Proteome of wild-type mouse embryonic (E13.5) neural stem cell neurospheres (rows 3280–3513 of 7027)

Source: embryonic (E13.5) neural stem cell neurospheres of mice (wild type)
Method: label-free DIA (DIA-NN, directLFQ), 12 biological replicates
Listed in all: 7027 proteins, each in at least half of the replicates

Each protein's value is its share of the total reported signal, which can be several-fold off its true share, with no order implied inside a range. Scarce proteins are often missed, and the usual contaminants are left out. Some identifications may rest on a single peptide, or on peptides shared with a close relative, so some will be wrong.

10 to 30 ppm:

| gene | description |
| --- | --- |
| Aamdc | Mth938 domain-containing protein |
| Acacb/Acaca | Acetyl-CoA carboxylase 2 |
| Acy1 | Aminoacylase-1 |
| Acyp2 | Acylphosphatase-2 |
| Adck1 | AarF domain-containing protein kinase 1 |
| Adhfe1 | Hydroxyacid-oxoacid transhydrogenase, mitochondrial |
| Adi1 | Acireductone dioxygenase |
| Ak4 | Adenylate kinase 4, mitochondrial |
| Amfr | E3 ubiquitin-protein ligase AMFR |
| Ankmy2 | Ankyrin repeat and MYND domain-containing protein 2 |
| Ankrd28 | Serine/threonine-protein phosphatase 6 regulatory ankyrin repeat subunit A |
| Arfgef2/Arfgef1 | Brefeldin A-inhibited guanine nucleotide-exchange protein 2 |
| Arhgef1 | Rho guanine nucleotide exchange factor 1 |
| Arih1 | E3 ubiquitin-protein ligase ARIH1 |
| Ascc3 | Activating signal cointegrator 1 complex subunit 3 |
| Atad2b | ATPase family, AAA domain containing 2B |
| Atf7ip | Activating transcription factor 7-interacting protein 1 |
| Bag6 | Large proline-rich protein BAG6 |
| Bcat2 | Branched-chain-amino-acid aminotransferase, mitochondrial |
| Camlg | Guided entry of tail-anchored proteins factor CAMLG |
| Capn5 | Calpain-5 |
| Casp6 | Caspase-6 |
| Cbfb | Core-binding factor subunit beta |
| Cc2d1b | Coiled-coil and C2 domain-containing protein 1B |
| Ccdc134 | Coiled-coil domain-containing protein 134 |
| Cd44 | CD44 antigen |
| Cdc27 | Cell division cycle protein 27 homolog |
| Cdh4 | Cadherin-4 |
| Cdkn1a | Cyclin-dependent kinase inhibitor 1 |
| Cenpe | Centromere-associated protein E |
| Chd7 | Chromodomain-helicase-DNA-binding protein 7 |
| Chkb | Choline/ethanolamine kinase |
| Chmp7 | Charged multivesicular body protein 7 |
| Ckap2 | Cytoskeleton-associated protein 2 |
| Cog3 | Conserved oligomeric Golgi complex subunit 3 |
| Cog6 | Conserved oligomeric Golgi complex subunit 6 |
| Cog7 | Conserved oligomeric Golgi complex subunit 7 |
| Colgalt2 | Procollagen galactosyltransferase 2 |
| Cope | Coatomer subunit epsilon |
| Copz1 | Coatomer subunit zeta-1 |
| Crocc | Rootletin |
| Ctdspl2 | CTD small phosphatase-like protein 2 |
| Cttnbp2 | Cortactin-binding protein 2 |
| Dad1 | Dolichyl-diphosphooligosaccharide--protein glycosyltransferase subunit DAD1 |
| Dcun1d1 | DCN1-like protein 1 |
| Dennd5b | DENN domain-containing protein 5B |
| Dhx16 | Pre-mRNA-splicing factor ATP-dependent RNA helicase DHX16 |
| Dnajc5 | DnaJ homolog subfamily C member 5 |
| Dnm3 | Dynamin-3 |
| Dpf2 | Zinc finger protein ubi-d4 |
| Dync2h1 | Cytoplasmic dynein 2 heavy chain 1 |
| Edem3 | ER degradation-enhancing alpha-mannosidase-like protein 3 |
| Egln1 | Egl nine homolog 1 |
| Ei24 | Etoposide-induced protein 2.4 |
| Eps15 | Epidermal growth factor receptor substrate 15 |
| Esyt2 | Extended synaptotagmin-2 |
| Exosc1 | Exosome complex component CSL4 |
| Fam234b | Protein FAM234B |
| Fbxo22 | F-box only protein 22 |
| Fez1 | Fasciculation and elongation protein zeta-1 |
| Flad1 | FAD synthase |
| Fndc3a | Fibronectin type-III domain-containing protein 3A |
| Foxk1 | Forkhead box protein K1 |
| Fth1 | Ferritin heavy chain |
| Fyttd1 | UAP56-interacting factor |
| Gadd45gip1 | Large ribosomal subunit protein mL64 |
| Gale | UDP-glucose 4-epimerase |
| Gemin4 | Gem (Nuclear organelle) associated protein 4 |
| Golim4 | Golgi integral membrane protein 4 |
| Gpaa1 | GPI-anchor transamidase component GPAA1 |
| Hacl1 | 2-hydroxyacyl-CoA lyase 1 |
| Hexim1 | Protein HEXIM1 |
| Hikeshi | Protein Hikeshi |
| Hmgn2 | Non-histone chromosomal protein HMG-17 |
| Hsdl1 | Inactive hydroxysteroid dehydrogenase-like protein 1 |
| Ice1/Xpnpep1 | Little elongation complex subunit 1 |
| Il18 | Interleukin-18 |
| Ilvbl | 2-hydroxyacyl-CoA lyase 2 |
| Ints14 | Integrator complex subunit 14 |
| Ipo13 | Importin-13 |
| Iqsec1 | IQ motif and SEC7 domain-containing protein 1 |
| Itfg1 | T-cell immunomodulatory protein |
| Itm2c | Integral membrane protein 2C |
| Jarid2 | Protein Jumonji |
| Kiaa0319l | Dyslexia-associated protein KIAA0319-like protein |
| Kif1b | Kinesin-like protein KIF1B |
| Kifc1 | Kinesin-like protein KIFC1 |
| Klhdc4 | Kelch domain-containing protein 4 |
| Klhl22 | Kelch-like protein 22 |
| Klhl25 | Kelch-like protein 25 |
| Krr1 | KRR1 small subunit processome component homolog |
| Lama5 | Laminin subunit alpha-5 |
| Lmf1 | Lipase maturation factor 1 |
| Lrba | Lipopolysaccharide-responsive and beige-like anchor protein |
| Lrp4 | Low-density lipoprotein receptor-related protein 4 |
| Maea | E3 ubiquitin-protein transferase MAEA |
| Mavs | Mitochondrial antiviral-signaling protein |
| Mcts1 | Malignant T-cell-amplified sequence 1 |
| Med14 | Mediator of RNA polymerase II transcription subunit 14 |
| Med17 | Mediator of RNA polymerase II transcription subunit 17 |
| Med23 | Mediator of RNA polymerase II transcription subunit 23 |
| Mettl1 | tRNA (guanine-N(7)-)-methyltransferase |
| Mrpl2 | Large ribosomal subunit protein uL2m |
| Mrpl30 | Large ribosomal subunit protein uL30m |
| Mrps16 | Small ribosomal subunit protein bS16m |
| Mrps17 | Small ribosomal subunit protein uS17m |
| Mrps18a | Large ribosomal subunit protein mL66 |
| Mrps33 | Small ribosomal subunit protein mS33 |
| Mtm1 | Myotubularin |
| Mtmr6 | Phosphatidylinositol-3,5-bisphosphate 3-phosphatase MTMR6 |
| Mtnd1 | NADH-ubiquinone oxidoreductase chain 1 |
| Mtr | Methionine synthase |
| Nab2 | NGFI-A-binding protein 2 |
| Ncdn | Neurochondrin |
| Nceh1 | Neutral cholesterol ester hydrolase 1 |
| Nedd8 | Ubiquitin-like protein NEDD8 |
| Nhp2 | H/ACA ribonucleoprotein complex subunit 2 |
| Nit1 | Deaminated glutathione amidase |
| Nmd3 | 60S ribosomal export protein NMD3 |
| Noc3l | Nucleolar complex protein 3 homolog |
| Nol10 | Nucleolar protein 10 |
| Nol11 | Nucleolar protein 11 |
| Nol9 | Polynucleotide 5'-hydroxyl-kinase NOL9 |
| Ntmt1 | N-terminal Xaa-Pro-Lys N-methyltransferase 1 |
| Nudt12 | NAD-capped RNA hydrolase NUDT12 |
| Nup54 | Nuclear pore complex protein Nup54 |
| Ociad1 | OCIA domain-containing protein 1 |
| Opa3 | Optic atrophy 3 protein homolog |
| Opcml | Opioid binding protein/cell adhesion molecule-like |
| Osbpl11 | Oxysterol-binding protein-related protein 11 |
| Oxa1l | Mitochondrial inner membrane protein OXA1L |
| Oxnad1 | Oxidoreductase NAD-binding domain-containing protein 1 |
| Pak4 | Serine/threonine-protein kinase PAK 4 |
| Pakap | PALM2-AKAP2 fusion protein |
| Pcid2 | PCI domain-containing protein 2 |
| Pdcd10 | Programmed cell death protein 10 |
| Pdxp | Chronophin |
| Pfdn2 | Prefoldin subunit 2 |
| Pgghg | Protein-glucosylgalactosylhydroxylysine glucosidase |
| Pigk | GPI-anchor transamidase |
| Plcd4 | 1-phosphatidylinositol 4,5-bisphosphate phosphodiesterase delta-4 |
| Plod2 | Procollagen-lysine,2-oxoglutarate 5-dioxygenase 2 |
| Pomt2 | Protein O-mannosyl-transferase 2 |
| Ppif | Peptidyl-prolyl cis-trans isomerase F, mitochondrial |
| Ppih | Peptidyl-prolyl cis-trans isomerase H |
| Ppp1cc | Serine/threonine-protein phosphatase PP1-gamma catalytic subunit |
| Ppp1r8 | Nuclear inhibitor of protein phosphatase 1 |
| Ppp2r1b | Serine/threonine-protein phosphatase 2A 65 kDa regulatory subunit A beta isoform |
| Ppp4r3b | Serine/threonine-protein phosphatase 4 regulatory subunit 3B |
| Ppp6r1 | Serine/threonine-protein phosphatase 6 regulatory subunit 1 |
| Prim1 | DNA primase small subunit |
| Prkdc | DNA-dependent protein kinase catalytic subunit |
| Psmg2 | Proteasome assembly chaperone 2 |
| Psmg3 | Proteasome assembly chaperone 3 |
| Ptar1 | Protein prenyltransferase alpha subunit repeat containing 1 |
| Ptma | Prothymosin alpha |
| Pus1 | Pseudouridylate synthase 1 homolog |
| Q9CYI0 | Protein Njmu-R1 |
| Q9D937 | Uncharacterized protein C11orf98 homolog |
| Rab3a | Ras-related protein Rab-3A |
| Raf1 | RAF proto-oncogene serine/threonine-protein kinase |
| Rapgef2 | Rap guanine nucleotide exchange factor 2 |
| Rasal2 | RAS protein activator like 2 |
| Rcl1 | RNA 3'-terminal phosphate cyclase-like protein |
| Rpa3 | Replication protein A 14 kDa subunit |
| Rundc3a | RUN domain-containing protein 3A |
| Rwdd1 | RWD domain-containing protein 1 |
| Scrn3 | Secernin-3 |
| Sec61a1/Sec61a2 | Protein transport protein Sec61 subunit alpha isoform 1 |
| Selenoo | Protein adenylyltransferase SelO, mitochondrial |
| Sema4b | Semaphorin-4B |
| Sestd1 | SEC14 domain and spectrin repeat-containing protein 1 |
| Slc25a17 | Peroxisomal membrane protein PMP34 |
| Slc30a5 | Proton-coupled zinc antiporter SLC30A5 |
| Smap | Small acidic protein |
| Smarcd3 | SWI/SNF-related matrix-associated actin-dependent regulator of chromatin subfamily D member 3 |
| Smarce1 | SWI/SNF-related matrix-associated actin-dependent regulator of chromatin subfamily E member 1 |
| Smpdl3a | Cyclic GMP-AMP phosphodiesterase SMPDL3A |
| Sox2 | Transcription factor SOX-2 |
| Sox6 | Transcription factor SOX-6 |
| Sparc | SPARC |
| Spast | Spastin |
| Spats2 | Spermatogenesis-associated serine-rich protein 2 |
| Spen | Msx2-interacting protein |
| Spock2 | Testican-2 |
| Srcap | Snf2-related CREBBP activator protein |
| Ssr3 | Translocon-associated protein subunit gamma |
| Ssu72 | RNA polymerase II subunit A C-terminal domain phosphatase SSU72 |
| Stam | Signal transducing adapter molecule 1 |
| Stat5b | Signal transducer and activator of transcription 5B |
| Stk38 | Serine/threonine-protein kinase 38 |
| Stk4 | Serine/threonine-protein kinase 4 |
| Sumf2 | Inactive C-alpha-formylglycine-generating enzyme 2 |
| Sun1 | SUN domain-containing protein 1 |
| Surf1 | Surfeit locus protein 1 |
| Syne1 | Nesprin-1 |
| Synj1 | Synaptojanin-1 |
| Tbcc | Tubulin-specific chaperone C |
| Timm17b | Mitochondrial import inner membrane translocase subunit Tim17-B |
| Timm21 | Mitochondrial import inner membrane translocase subunit Tim21 |
| Tmcc3 | Transmembrane and coiled-coil domain protein 3 |
| Tmem106b | Transmembrane protein 106B |
| Tmem245 | Transmembrane protein 245 |
| Tomm5 | Mitochondrial import receptor subunit TOM5 homolog |
| Tor1b | Torsin-1B |
| Tpp1 | Tripeptidyl-peptidase 1 |
| Tprg1l | Tumor protein p63-regulated gene 1-like protein |
| Traf3 | TNF receptor-associated factor 3 |
| Traf4 | TNF receptor-associated factor 4 |
| Trim2 | Tripartite motif-containing protein 2 |
| Trip11 | Thyroid hormone receptor interactor 11 |
| Txndc16 | Thioredoxin domain-containing protein 16 |
| Ube2d3/Ube2d2/Ube2d2b | Ubiquitin-conjugating enzyme E2 D3 |
| Ube2h | Ubiquitin-conjugating enzyme E2 H |
| Ube2r2 | Ubiquitin-conjugating enzyme E2 R2 |
| Ufm1 | Ubiquitin-fold modifier 1 |
| Unc119b | Protein unc-119 homolog B |
| Utp3 | Something about silencing protein 10 |
| Vamp4 | Vesicle-associated membrane protein 4 |
| Vezf1 | Vascular endothelial zinc finger 1 |
| Vps25 | Vacuolar protein-sorting-associated protein 25 |
| Vps28 | Vacuolar protein sorting-associated protein 28 homolog |
| Vps41 | Vacuolar protein sorting-associated protein 41 homolog |
| Wac | WW domain-containing adapter protein with coiled-coil |
| Wdr37 | WD repeat-containing protein 37 |
| Wrnip1 | ATPase WRNIP1 |
| Xiap | E3 ubiquitin-protein ligase XIAP |
| Xpnpep3 | Xaa-Pro aminopeptidase 3 |
| Xylt1 | Xylosyltransferase 1 |
| Zeb1 | Zinc finger E-box-binding homeobox 1 |
| Zfp334 | Zinc finger protein 334 |
| Zmat2 | Zinc finger matrin-type protein 2 |
| Znf22 | Zinc finger protein 22 |
| Znf622 | Cytoplasmic 60S subunit biogenesis factor ZNF622 |